Title: Gmip, GEM-interacting protein, Mus musculus

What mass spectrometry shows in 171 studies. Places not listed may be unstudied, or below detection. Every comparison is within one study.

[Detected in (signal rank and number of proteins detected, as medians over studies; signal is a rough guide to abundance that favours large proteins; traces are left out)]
- dorsal root ganglion macrophages: no. 370 of 1900 (1 study)
- spinal cord macrophages: no. 820 of 8400 (1 study)
- blood myeloid cells: no. 720 of 6000 (1 study)
- osteoclasts: no. 560 of 3400 (1 study)
- induced regulatory T cells: no. 640 of 3800 (1 study)
- Th17 cells: no. 920 of 6000 (1 study)
- Hoxb8-derived neutrophils: no. 760 of 3900 (1 study)
- naive CD4+ T cells: no. 830 of 4200 (2 studies, 550 to 1100)
- MutuDC cells: no. 1100 of 6400 (1 study)
- activated CD4+ T cells: no. 900 of 4600 (2 studies, 810 to 990)
- preosteoclasts: no. 1100 of 5600 (1 study)
- spleen B cells: no. 1200 of 5900 (2 studies, 1100 to 1300)
- lung neutrophils: no. 1000 of 4000 (2 studies, 530 to 1500)
- B cells: no. 1400 of 6800 (2 studies, 1100 to 1600)
- activated B cells: no. 1500 of 7800 (2 studies, 1300 to 1700)
- IMG microglial cells: no. 1500 of 7700 (2 studies, 1200 to 1800)
- AML cells: no. 1300 of 5600 (1 study)
- BMA3.1A7 cells: no. 1300 of 5500 (1 study)
- bone marrow-derived macrophages: no. 1300 of 5600 (10 studies, middle half 1200 to 1500)
- bone marrow neutrophils: no. 1100 of 4000 (3 studies, 530 to 1100)
- immortalized macrophages: no. 1000 of 3400 (2 studies, 530 to 1600)
- N9 microglia: no. 1400 of 6300 (1 study)
- Hoxb8-derived macrophages: no. 1300 of 5100 (2 studies, 1100 to 1500)
- cortical GFP-negative cells: no. 1100 of 3200 (1 study)
- bone marrow inflammatory monocytes: no. 1600 of 6700 (1 study)
- lymph node T cells: no. 1700 of 7000 (1 study)
- spleen T cells: no. 1200 of 3300 (1 study)
- Th2 cells: no. 1700 of 7200 (2 studies, 1500 to 2000)
- synovial fluid cells: no. 1200 of 3100 (1 study)
- blood progenitor cells: no. 2000 of 8300 (1 study)
- monocytic MDSCs: no. 930 of 1900 (1 study)
- immortalized bone marrow-derived macrophages: no. 1500 of 4400 (5 studies, 590 to 1800)
- BV-2 cells: no. 1700 of 6100 (4 studies, 1300 to 2000)
- cultured microglia: no. 1900 of 7000 (1 study)
- marginal zone B cells: no. 1700 of 4900 (1 study)
- splenic marginal zone B cells: no. 1700 of 4900 (1 study)
- E0771 cells: no. 1900 of 6000 (1 study)
- γδT17 cells: no. 2000 of 6100 (1 study)
- alveolar macrophages: no. 1600 of 4000 (1 study)
- natural killer cells: no. 1700 of 4600 (2 studies, 1500 to 2000)
- peritoneal exudate cells: no. 1800 of 4700 (1 study)
- Hoxb8 progenitor cells: no. 1800 of 4800 (1 study)
- cytotoxic T cells: no. 2100 of 6600 (5 studies, 2000 to 2200)
- leukemia stem cells: no. 2100 of 6100 (2 studies, 1100 to 3100)
- spleen: no. 2100 of 6300 (10 studies, middle half 2000 to 2800)
- naive CD8+ T cells: no. 1900 of 4700 (2 studies, 1600 to 2100)
- CD8+ T cells: no. 2300 of 6700 (12 studies, middle half 2100 to 2700)
- peritoneal macrophages: no. 2300 of 6800 (1 study)
- microglia: no. 2300 of 6300 (7 studies, 890 to 4300)
- peritoneal mast cells: no. 2000 of 4700 (1 study)
- activated splenocytes: no. 2100 of 5000 (1 study)
- Ba/F3 cells: no. 2200 of 5300 (2 studies, 1700 to 2800)
- CD4+ T cells: no. 2600 of 7100 (7 studies, 1500 to 3100)
- bone marrow-derived dendritic cells: no. 1800 of 3200 (1 study)
- splenic red pulp macrophages: no. 2500 of 6400 (1 study)
- forearm bone: no. 2500 of 6400 (1 study)
- T-cell blasts: no. 2100 of 4100 (1 study)
- hematopoietic progenitor cells: no. 2700 of 6600 (1 study)
- bone marrow monocytes: no. 2100 of 4100 (1 study)
- bone marrow: no. 2600 of 6200 (3 studies, 1600 to 2900)
- mast cells: no. 2700 of 6600 (1 study)
- J774A.1 cells: no. 2600 of 5900 (1 study)
- Hoxb8-FL cells: no. 1700 of 2600 (1 study)
- calvaria: no. 2300 of 4600 (1 study)
- T cells: no. 2700 of 6100 (3 studies, 2100 to 2900)
- pelvis: no. 2700 of 6100 (1 study)
- ML-1 cells: no. 2900 of 7000 (1 study)
- lineage-negative bone marrow cells: no. 2200 of 4000 (1 study)
- RAW264.7 cells: no. 2600 of 5300 (3 studies, 1600 to 2700)
- femur: no. 2900 of 6200 (1 study)
- bone marrow pro/pre-B cells: no. 2300 of 4200 (1 study)
- Pfa1 cells: no. 2300 of 4100 (1 study)
- podocytes: no. 3200 of 7400 (1 study)
- embryonic cerebral cortex: no. 3000 of 6200 (2 studies, 2400 to 3500)
- lung adenocarcinoma cells: no. 2800 of 5500 (1 study)
- thymus: no. 3400 of 7800 (3 studies, 2100 to 3900)
- MIN6 cells: no. 3700 of 8300 (1 study)
- liver-recruited macrophages: no. 2800 of 4600 (1 study)
- gonadal white adipocytes: no. 3900 of 7600 (1 study)
- stomach: no. 4100 of 8000 (2 studies, 3000 to 5300)
- adipose tissue: no. 3800 of 6500 (1 study)
- LM3 cells: no. 3600 of 5800 (1 study)
- NSC-34 cells: no. 3800 of 6300 (1 study)
- small cell lung cancer cells: no. 3700 of 5700 (1 study)
- colon epithelial cells: no. 4400 of 7700 (1 study)
- cortical astrocytes: no. 4000 of 6500 (1 study)
- cortical neurons: no. 4700 of 8600 (1 study)
- C2C12 cells: no. 4400 of 7200 (1 study)
- Hepa 1-6 cells: no. 4600 of 7800 (1 study)
- embryonic fibroblasts: no. 4400 of 6500 (1 study)
- glomeruli: no. 5700 of 9700 (1 study)
- primary neurons: no. 5700 of 9200 (1 study)
- pancreas: no. 5300 of 7900 (1 study)
- lung: no. 6200 of 9100 (3 studies, 2300 to 6600)

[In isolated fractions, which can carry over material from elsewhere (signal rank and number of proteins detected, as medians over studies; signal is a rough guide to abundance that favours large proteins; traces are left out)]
- T-cell blasts, exosomes: no. 420 of 3100 (1 study)
- bone marrow neutrophils, neutrophil extracellular traps: no. 720 of 4600 (1 study)
- T-cell blasts, T-cell immunological synaptosomes: no. 850 of 3300 (1 study)
- bone marrow neutrophils, neutrophil extracellular traps (Mus musculus with SFTS virus): no. 1000 of 4200 (1 study)
- bone marrow, cytoplasm: no. 1400 of 7300 (1 study)
- bone marrow, membranes: no. 2500 of 8900 (1 study)

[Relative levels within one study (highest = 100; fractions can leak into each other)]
- bone marrow 100, spleen 52, lung 39, small intestine 30, down to large intestine 21
- fractions of neural stem cells: nucleus 100, whole 20, cytosol 10

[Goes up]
- membrane fraction of bone marrow cells from INR leukemic mice co-cultured with bone marrow endothelial cells | Compound 27 Elovl1 inhibitor (7 days) vs vehicle | 1.5-fold (n=3)
- decellularized extracellular matrix of colon from mice | DSS colitis day 10 vs healthy | 1.7-fold (n=5)
- immortalized mouse embryonic fibroblasts | Clpp knockout plus Lonp1 knockdown vs control | quantified only in CLPP KO + LONP1 KD (n=3)
- immortalized mouse embryonic fibroblasts | Lonp1 siRNA knockdown vs non-targeting siRNA, both in Clpp knockout cells | quantified only in CLPP KO + LONP1 KD (n=3)
- primary hepatocytes isolated from mouse liver, cultured | Lrrc58 siRNA B vs scramble siRNA | 1.3-fold (n=5)
- neutrophils differentiated from mouse Hoxb8 cells for 4 days vs mouse Hoxb8 cell-derived progenitors, before differentiation | day 4 neutrophils vs day 0 progenitors, control cells | 3.6-fold (n=3)
- liver of mice | CDAHFD vs regular chow | 1.6-fold (n=6)
- liver of C57BL/6J mice | 4 weeks vs 1 week of age | 1.9-fold (n=10)
- cytoplasmic fraction of livers from 3-month-old C57BL/6 mice | hepatocyte-specific Atg7 knockout vs control | 6-fold
- liver of mice | high-fat diet vs normal chow diet | 1.6-fold (n=8)
- mouse MH22a hepatoma cells | tirapazamine-resistant subline (kept in 5 µM tirapazamine) vs parental line | 1.6-fold (n=3)
- neocortex lysate of CD-1 mice | E15.5 vs E14 | 2.4-fold (n=3)
- oocytes isolated from mouse ovaries | postnatal day 5 vs day 2 | 4.3-fold (n=6)
- oocytes isolated from mouse ovaries | postnatal day 10 vs day 5 | 2.6-fold (n=6)
- pancreas of mice | cerulein-induced acute pancreatitis vs sham | 1.6-fold (n=6)
- right ventricle of mice | Pkp2 conditional knockout vs control | 2.1-fold (n=5)
- back skin of adult mice | imiquimod with vehicle gel vs vehicle gel only | 1.9-fold (n=6)
- spleen of C57BL/6J mice | 4 weeks vs 1 week of age | 2.2-fold (n=10)

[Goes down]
- B cells purified from lymph nodes of adult C57BL/6 mice | anti-CD40 + IL-4 (40 h) vs naive | 1.5-fold (n=3)
- B cells purified from lymph nodes of adult C57BL/6 mice | anti-IgM (40 h) vs naive | 1.6-fold (n=3)
- B cells purified from lymph nodes of adult C57BL/6 mice | anti-IgM + anti-CD40 (40 h) vs naive | 1.9-fold (n=3)
- B cells purified from lymph nodes of adult C57BL/6 mice | anti-IgM + anti-CD40 + IL-4 (40 h) vs naive | 1.9-fold (n=3)
- B cells purified from lymph nodes of adult C57BL/6 mice | anti-IgM + IL-4 (40 h) vs naive | 1.9-fold (n=3)
- EpCAM+ colonic epithelial cells sorted from distal colon of C57BL/6 mice | wild-type C. rodentium-attached cells (6 dpi) vs uninfected | 2.1-fold (n=3)
- EpCAM+ colonic epithelial cells sorted from distal colon of C57BL/6 mice | CRM12 C. rodentium-attached cells (6 dpi) vs uninfected | 2.1-fold (n=3)
- intestinal epithelial cells isolated from the colon of mice | wild-type Citrobacter rodentium infection vs uninfected | 1.3-fold (n=2)
- leukemia stem cell-enriched GFP+Kit+ bone marrow cells from mice transplanted with LSK cells transduced with an oncogene | AML1-ETO-driven vs MLL-AF9-driven leukemia | 1.9-fold (n=4)
- mouse MBEC4 brain microvascular endothelial cells | low arginine vs normal arginine medium, both with GCN2iB | 1.9-fold (n=3)
- mouse embryonic fibroblast (MEF) cells | osmotic stress (sucrose 450 mosm/L, 24 h) vs control medium, both mock transfected | 1.7-fold (n=5)
- mouse embryonic fibroblast (MEF) cells | osmotic stress (sucrose 450 mosm/L, 24 h) vs control medium, both Bpgm knockdown | 1.8-fold (n=5)
- CD11b-positive microglia isolated from cerebrum of mice | APP NL-G-F knock-in vs wild type, 12 months old | 1.5-fold (n=3)
- oocyte-like cells (mini-oocytes) induced in culture from mouse embryonic stem cells vs fully grown oocytes collected from ovaries of mice | 4F mini-oocytes (day 21) vs in vivo fully grown oocytes | 1.6-fold (n=3)
- oocytes isolated from mouse ovaries | postnatal day 15 vs day 10 | 4.6-fold (n=6)
- phagosomes isolated from RAW264.7 mouse macrophages | IFN-γ activation vs resting | 1.9-fold (n=3)
- subcutaneous white adipose tissue of male C57BL/6J mice | cold (5 °C) vs thermoneutral (30 °C), 3 weeks | 1.7-fold (n=5)

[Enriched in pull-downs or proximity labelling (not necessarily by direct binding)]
- Strep-Tactin pull-downs from expanded primary mouse CD4+ T cells | RLTPR-OST pull-down vs untagged wild-type control, pervanadate for 2 min | 14-fold (n=3)
- nucleic acid affinity pull-downs from lysates of mouse RAW 264.7 macrophages | poly(A:U) vs poly(U) | quantified only in poly(A:U) (n=4)

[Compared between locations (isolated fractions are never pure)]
- Mus musculus nuclear extract | kidney vs liver, ZT4 | 2.4-fold higher (n=3)
- mouse neural stem cells | nucleus vs whole cell input | 3.9-fold higher (n=4)
- mouse neural stem cells | nucleus vs cytosol | 7.4-fold higher (n=4)
- Mus musculus | pDC vs cDC1 | 1.7-fold lower (n=4)
- Mus musculus | pDC vs cDC2 | 1.6-fold lower (n=4)
- Mus musculus T-cell blasts | TIS vs parental cell lysate | 6.2-fold higher (n=3)
- Mus musculus T-cell blasts | exosomes vs parental cell lysate | 30-fold higher (n=3)
- Mus musculus T-cell blasts | TIS vs parental cell lysate | 12-fold higher (n=3)
- Mus musculus T-cell blasts | exosomes vs parental cell lysate | 3.8-fold higher (n=3)
- Mus musculus | thymus vs spleen | 1.5-fold lower (n=3)

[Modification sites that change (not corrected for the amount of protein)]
- S365 phosphorylation (Q6PGG2): mouse Ba/F3 pro-B cells expressing JAK2 V617F | Ybx1 shRNA knockdown vs non-targeting shRNA | 2-fold lower (n=4)
- S433 phosphorylation (Q6PGG2): mouse Ba/F3 pro-B cells expressing JAK2 | JAK2 V617F vs wild-type JAK2, both untreated | 2.9-fold lower (n=4)
- S436 phosphorylation (Q6PGG2): mouse Ba/F3 pro-B cells expressing JAK2 | JAK2 V617F vs wild-type JAK2, both untreated | 2.3-fold lower (n=4)
- S436 phosphorylation (Q6PGG2): mouse Ba/F3 pro-B cells expressing JAK2 V617F | Ybx1 shRNA knockdown vs non-targeting shRNA | 4.1-fold lower (n=4)
- S436 phosphorylation (Q6PGG2): ULK1/ULK2 double knockout mouse embryonic fibroblasts | HBSS starvation (1 h) vs fed DMEM, in ULK1-re-expressing cells | 1.9-fold higher (n=5)
- S436 phosphorylation (Q6PGG2): mouse embryonic stem cells (E14TG2a) differentiated towards epiblast-like cells | 72 h of epiblast-like cell induction vs untreated | 2.9-fold higher (n=4)
- S436 phosphorylation (Q6PGG2): mouse NMuMG mammary epithelial cells stably expressing the indicated construct | Fgfr2 lacking exon 18 overexpression vs GFP | 1.5-fold lower (n=4)
- S439 phosphorylation (Q6PGG2): mouse Ba/F3 pro-B cells expressing JAK2 | JAK2 V617F vs wild-type JAK2, both untreated | 1.7-fold lower (n=4)
- S440 phosphorylation (Q6PGG2): mouse 3T3-L1 adipocytes differentiated in culture | chronic insulin vs untreated, both insulin-stimulated | 1.6-fold higher (n=4)
- S440 phosphorylation (Q6PGG2): mouse Ba/F3 pro-B cells expressing JAK2 | JAK2 V617F vs wild-type JAK2, both untreated | 2.3-fold lower (n=4)
- S440 phosphorylation (Q6PGG2): mouse Ba/F3 pro-B cells expressing JAK2 | ruxolitinib and EPO vs EPO alone, wild-type JAK2 | 1.6-fold higher (n=4)
- S440 phosphorylation (Q6PGG2): mouse Ba/F3 pro-B cells expressing JAK2 V617F | Ybx1 shRNA knockdown vs non-targeting shRNA | 5.1-fold lower (n=4)
- S75 phosphorylation (Q6PGG2): mouse Ba/F3 pro-B cells expressing JAK2 | JAK2 V617F vs wild-type JAK2, both untreated | 1.6-fold lower (n=4)
- S924 phosphorylation (Q6PGG2): mouse Ba/F3 pro-B cells expressing JAK2 | ruxolitinib and EPO vs EPO alone, wild-type JAK2 | 2.7-fold higher (n=4)
- T438 phosphorylation (Q6PGG2): mouse Ba/F3 pro-B cells expressing JAK2 | JAK2 V617F vs wild-type JAK2, both untreated | 2.6-fold lower (n=4)